# Protein content of wild-type human RPE1 retinal pigment epithelial cells [1-409 of 2867]

RPE1 is a human retinal pigment epithelial cell line immortalized with telomerase. Here, two wild-type clones were grown to confluence, and whole-cell lysates were digested and analysed by label-free proteomics. The clones served as controls for gene knockouts in the RAB18 pathway.

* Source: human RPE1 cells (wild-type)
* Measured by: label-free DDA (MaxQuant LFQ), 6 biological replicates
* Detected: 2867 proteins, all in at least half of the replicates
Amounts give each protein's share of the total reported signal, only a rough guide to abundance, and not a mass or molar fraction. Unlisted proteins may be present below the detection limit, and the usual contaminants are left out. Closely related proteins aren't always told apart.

1. VIM: 9.9%
2. ACTB: 4.3%
3. H2BC9/H2BC18: 2.5%
4. PKM: 2.5%
5. H4C1: 2.3%
6. ANXA2/ANXA2P2: 2.1%
7. H3C15: 1.8%
8. MYH9: 1.7%
9. ENO1: 1.5%
10. TUBB4B: 1.4%
11. FLNA: 1.3%
12. TUBA1B: 1.3%
13. GAPDH: 1.2%
14. H2AJ: 1.1%
15. LMNA: 1%
16. VCL: 0.93%
17. PPIA: 0.79%
18. ACTN4: 0.78%
19. H1-2: 0.77%
20. HSP90B1: 0.76%
21. TPM4: 0.75%
22. HSPA8: 0.72%
23. CTSD: 0.7%
24. TLN1: 0.66%
25. EEF1A1/EEF1A1P5: 0.6%
26. EEF2: 0.58%
27. HSPA5: 0.58%
28. ALDOA: 0.58%
29. TKT: 0.54%
30. PGAM1: 0.52%
31. TGM2: 0.5%
32. LDHA: 0.47%
33. ANXA1: 0.44%
34. PLEC: 0.43%
35. HSP90AB1: 0.43%
36. TUBB: 0.41%
37. PDIA3: 0.4%
38. AHNAK: 0.4%
39. TPI1: 0.39%
40. MSN: 0.39%
41. KRT18: 0.39%
42. YWHAZ: 0.37%
43. PGK1: 0.36%
44. KRT8: 0.35%
45. LGALS1: 0.35%
46. TAGLN2: 0.32%
47. RPS18: 0.32%
48. ACTN1: 0.3%
49. UCHL1: 0.3%
50. RPL3: 0.3%
51. HSPD1: 0.28%
52. MYL6: 0.28%
53. ACTC1/ACTA1: 0.28%
54. RPL4: 0.27%
55. RPL7: 0.26%
56. PFN1: 0.26%
57. PRDX1: 0.26%
58. HSP90AA1: 0.26%
59. RPS4X: 0.26%
60. RPS16: 0.26%
61. RPS11: 0.25%
62. SPTAN1: 0.25%
63. P4HB: 0.25%
64. RPS9: 0.25%
65. ATP5F1B: 0.25%
66. ATP5F1A: 0.24%
67. RPS3: 0.24%
68. ANXA5: 0.24%
69. FLNC: 0.23%
70. VCP: 0.23%
71. NPM1: 0.22%
72. RPS27A/UBB/UBC: 0.22%
73. DPYSL2: 0.22%
74. NME2: 0.22%
75. HNRNPA1/HNRNPA1L3/HNRNPA1L2: 0.21%
76. EZR: 0.21%
77. SERPINH1: 0.21%
78. MIF: 0.21%
79. LDHB: 0.2%
80. HNRNPA2B1: 0.2%
81. RPS13: 0.2%
82. RAN: 0.2%
83. RPS19: 0.2%
84. HNRNPM: 0.2%
85. CFL1: 0.2%
86. HNRNPK: 0.2%
87. RPL18A: 0.19%
88. ANXA6: 0.19%
89. CCT2: 0.19%
90. DYNC1H1: 0.19%
91. FLNB: 0.19%
92. RPL7A: 0.19%
93. WDR1: 0.19%
94. MDH2: 0.18%
95. RPSA: 0.18%
96. HSPB1: 0.18%
97. RPL8: 0.18%
98. RPS7: 0.18%
99. TMSB10: 0.17%
100. RPS2: 0.17%
101. RPL18: 0.17%
102. SPTBN1: 0.17%
103. CCT3: 0.17%
104. RPL10: 0.17%
105. HNRNPC: 0.17%
106. UBA1: 0.17%
107. RPL13: 0.16%
108. RPL6: 0.16%
109. CKAP4: 0.16%
110. GANAB: 0.16%
111. PPIB: 0.16%
112. HNRNPU: 0.16%
113. RPS20: 0.16%
114. RPS8: 0.16%
115. RPS3A: 0.16%
116. TALDO1: 0.15%
117. CLTC: 0.15%
118. RPL15: 0.15%
119. CLIC1: 0.15%
120. RPL11: 0.14%
121. YWHAQ: 0.14%
122. RRBP1: 0.14%
123. ACLY: 0.14%
124. YWHAE: 0.14%
125. RPL26: 0.14%
126. RPS5: 0.14%
127. IQGAP1: 0.13%
128. MVP: 0.13%
129. RPL19: 0.13%
130. H2BC17: 0.13%
131. NCL: 0.13%
132. RPL30: 0.13%
133. CSE1L: 0.13%
134. H2AC20/H2AC18: 0.13%
135. RPL5: 0.13%
136. FSCN1: 0.12%
137. HSPA9: 0.12%
138. SND1: 0.12%
139. SFPQ: 0.12%
140. RPL31: 0.12%
141. CCT8: 0.12%
142. PDIA6: 0.12%
143. FASN: 0.12%
144. CCT5: 0.12%
145. SLC25A6: 0.12%
146. RPL13A: 0.12%
147. RPL28: 0.12%
148. RPS6: 0.12%
149. SH3BGRL3: 0.12%
150. SEPTIN9: 0.12%
151. RPL35A: 0.12%
152. RPL14: 0.11%
153. EEF1D: 0.11%
154. CCT7: 0.11%
155. GSTP1: 0.11%
156. LMNB1: 0.11%
157. NONO: 0.11%
158. S100A6: 0.11%
159. H1-5: 0.11%
160. RPL32: 0.11%
161. RPS25: 0.11%
162. RPL34: 0.11%
163. PABPC1: 0.11%
164. CALR: 0.11%
165. RPLP0/RPLP0P6: 0.11%
166. ITGA3: 0.11%
167. TCP1: 0.11%
168. ITGB1: 0.11%
169. G6PD: 0.11%
170. RPL10A: 0.11%
171. MYOF: 0.11%
172. CCT4: 0.1%
173. MTHFD1: 0.1%
174. CCT6A: 0.1%
175. EEF1G: 0.1%
176. RPL17: 0.1%
177. PDIA4: 0.1%
178. CORO1C: 0.1%
179. EIF4A1: 0.1%
180. SYNCRIP: 0.1%
181. TPM1: 0.1%
182. RPL23: 0.099%
183. TUBB3: 0.099%
184. STMN1: 0.099%
185. RPL27A: 0.098%
186. HYOU1: 0.098%
187. SHMT2: 0.097%
188. XRCC6: 0.097%
189. RPS17: 0.095%
190. RPL12: 0.093%
191. PHGDH: 0.093%
192. PHB1: 0.092%
193. H3C1/H3-4/H3-5: 0.092%
194. TAGLN: 0.09%
195. GDI2: 0.089%
196. RPS23: 0.089%
197. HINT1: 0.089%
198. RPL24: 0.088%
199. RPL29: 0.088%
200. H3-7: 0.088%
201. HDLBP: 0.088%
202. PRDX2: 0.086%
203. H2BC12/H2BC12L: 0.085%
204. PCBP1: 0.085%
205. SEPTIN2: 0.085%
206. AP3D1: 0.085%
207. ARHGDIA: 0.082%
208. S100A11: 0.082%
209. HMGB1/HMGB1P1: 0.082%
210. RPS14: 0.081%
211. PFKP: 0.081%
212. H2AZ1/H2AZ2: 0.08%
213. CAP1: 0.079%
214. TXN: 0.079%
215. KPNB1: 0.079%
216. GSTO1: 0.078%
217. RPS15A: 0.077%
218. RACK1: 0.077%
219. NQO1: 0.077%
220. RPN1: 0.077%
221. COPA: 0.076%
222. NAP1L4: 0.076%
223. VDAC2: 0.075%
224. ERH: 0.075%
225. PSMA1: 0.075%
226. STIP1: 0.075%
227. HSPE1: 0.075%
228. RPLP1: 0.075%
229. RPS29: 0.074%
230. GLUD1: 0.073%
231. PRDX6: 0.073%
232. UGDH: 0.072%
233. CLIC4: 0.071%
234. GOT2: 0.07%
235. ATP5PO: 0.069%
236. CALD1: 0.068%
237. RPL22: 0.068%
238. NIBAN2: 0.068%
239. YWHAG: 0.068%
240. DDX3X/DDX3Y: 0.067%
241. PHB2: 0.067%
242. NAP1L1: 0.067%
243. ILF3: 0.066%
244. NT5E: 0.066%
245. PGD: 0.066%
246. RPL21: 0.065%
247. HSPA1B/HSPA1A: 0.065%
248. TXNDC5: 0.065%
249. RPL35: 0.064%
250. PARK7: 0.064%
251. DPYSL3: 0.064%
252. PLS3: 0.064%
253. TPM3: 0.063%
254. EPRS1: 0.063%
255. CNN2: 0.063%
256. RPL9: 0.062%
257. ADH5: 0.062%
258. MATR3: 0.062%
259. ASPH: 0.061%
260. ATIC: 0.061%
261. PDCD6IP: 0.06%
262. SET/SETSIP: 0.06%
263. RPL23A: 0.06%
264. DDX39B: 0.059%
265. KHSRP: 0.059%
266. COTL1: 0.059%
267. MDH1: 0.059%
268. CTSB: 0.059%
269. RPL37A: 0.058%
270. HNRNPD: 0.058%
271. H2AC6: 0.057%
272. TUFM: 0.057%
273. DHX9: 0.057%
274. H1-4: 0.056%
275. CAVIN1: 0.055%
276. CBR1: 0.055%
277. GPI: 0.055%
278. PPP2R1A: 0.054%
279. PLOD2: 0.054%
280. XRCC5: 0.054%
281. TBCA: 0.054%
282. PTBP1: 0.054%
283. RPS26/RPS26P11: 0.053%
284. PRDX5: 0.053%
285. PA2G4: 0.053%
286. COX5A: 0.053%
287. PLIN3: 0.052%
288. NANS: 0.051%
289. ALDH1A3: 0.051%
290. PRKDC: 0.051%
291. IMPDH2: 0.051%
292. CALM3/CALM2/CALM1: 0.051%
293. HK1: 0.051%
294. PPA1: 0.05%
295. CAPZA1: 0.049%
296. RAC1: 0.049%
297. EIF3A: 0.049%
298. CAPZB: 0.049%
299. PSMC2: 0.048%
300. HNRNPA3: 0.048%
301. RPL36: 0.048%
302. MAP4: 0.048%
303. PRKCSH: 0.048%
304. PYGB: 0.048%
305. OAT: 0.047%
306. PEBP1: 0.047%
307. ARPC4: 0.047%
308. PSMA6: 0.047%
309. IDH2: 0.047%
310. UBE2N: 0.047%
311. PTGES3: 0.047%
312. HADHA: 0.047%
313. HNRNPH1: 0.046%
314. PDLIM1: 0.046%
315. HP1BP3: 0.046%
316. RPS12: 0.046%
317. UBE2V1: 0.045%
318. GART: 0.045%
319. TUBB6: 0.045%
320. AHCY: 0.045%
321. TRIM28: 0.045%
322. SEPTIN7: 0.044%
323. PSAP: 0.044%
324. PDLIM7: 0.043%
325. PCNA: 0.043%
326. VDAC1: 0.043%
327. ALDH18A1: 0.043%
328. PSMA5: 0.043%
329. TKFC: 0.043%
330. HSPA4: 0.042%
331. RPS28: 0.042%
332. CTNNA1: 0.042%
333. DDX5: 0.042%
334. PSMD11: 0.042%
335. NUTF2: 0.041%
336. KHDRBS1: 0.04%
337. TXNRD1: 0.04%
338. HADHB: 0.04%
339. VARS1: 0.04%
340. CSTB: 0.04%
341. SLC25A5: 0.039%
342. PCBP2: 0.039%
343. DCTN1: 0.039%
344. PSMC5: 0.039%
345. ENO2: 0.039%
346. PSMA2: 0.039%
347. ACTR2: 0.039%
348. RPS21: 0.039%
349. YWHAB: 0.039%
350. DSTN: 0.038%
351. PSMC6: 0.038%
352. GNG12: 0.038%
353. RPS10: 0.038%
354. LMO7: 0.038%
355. COPG1: 0.038%
356. PDLIM5: 0.037%
357. DDX17: 0.037%
358. NUMA1: 0.037%
359. EIF4H: 0.037%
360. EEF1B2: 0.037%
361. ERP29: 0.037%
362. SOD1: 0.037%
363. HNRNPDL: 0.036%
364. A0A1W2PNV4, Actin-related protein 2/3 complex subunit 1A: 0.036%
365. GBE1: 0.036%
366. ECI2: 0.036%
367. FH: 0.036%
368. H3-3A: 0.036%
369. APRT: 0.036%
370. GOT1: 0.035%
371. NUDC: 0.035%
372. GLO1: 0.035%
373. SRSF3: 0.035%
374. GNB2: 0.035%
375. WARS1: 0.035%
376. P4HA1: 0.035%
377. PSMC4: 0.035%
378. SEC31A: 0.035%
379. ATP1A1: 0.034%
380. IGFBP7: 0.034%
381. FUBP1: 0.034%
382. DCTN2: 0.034%
383. MAPRE1: 0.034%
384. IDH1: 0.034%
385. HNRNPUL2: 0.034%
386. RNH1: 0.033%
387. GARS1: 0.033%
388. SEPTIN11: 0.033%
389. AK2: 0.033%
390. TPD52L2: 0.033%
391. ARPC2: 0.033%
392. RPS24: 0.032%
393. AARS1: 0.032%
394. SSBP1: 0.032%
395. RUVBL2: 0.032%
396. MYL12A/MYL12B: 0.032%
397. AKR1B1: 0.031%
398. PAICS: 0.031%
399. ESYT1: 0.031%
400. SNRPD3: 0.031%
401. PSMA7: 0.031%
402. HNRNPR: 0.031%
403. RUVBL1: 0.031%
404. ANXA11: 0.031%
405. EIF4G1: 0.031%
406. EIF3I: 0.031%
407. CD44: 0.031%
408. CACYBP: 0.03%
409. LRRC59: 0.03%

Vimentin is by far the most abundant protein, followed by actin, histones and glycolytic enzymes, a typical profile for a cultured mesenchymal-like line. Keratins 8 and 18 are also readily detected, consistent with the epithelial origin of these cells, though at far lower levels than vimentin. The six replicates are triplicate runs of two wild-type clones, not six independent samples.